## Rattus norvegicus Fam175b – family with sequence similarity 175, member B

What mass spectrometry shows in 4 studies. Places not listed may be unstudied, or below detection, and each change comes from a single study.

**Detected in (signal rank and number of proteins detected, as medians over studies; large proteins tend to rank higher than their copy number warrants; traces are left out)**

- cardiomyocytes	rank 1600 of 5500 (1 study)
- Sertoli cells	rank 1800 of 4400 (1 study)
- spermatids	rank 2200 of 4200 (1 study)
- right atrium	rank 3000 of 5700 (1 study)
- left ventricle	rank 3000 of 5400 (1 study)
- right ventricle	rank 3100 of 5300 (1 study)
- spermatocytes	rank 2800 of 4300 (1 study)
- left atrium	rank 3300 of 5600 (1 study)

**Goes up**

- 7-day myotubes vs undifferentiated myoblasts [membrane-enriched fraction of rat L6 myoblast cell line differentiated into myotubes]: 1.4x (n=3)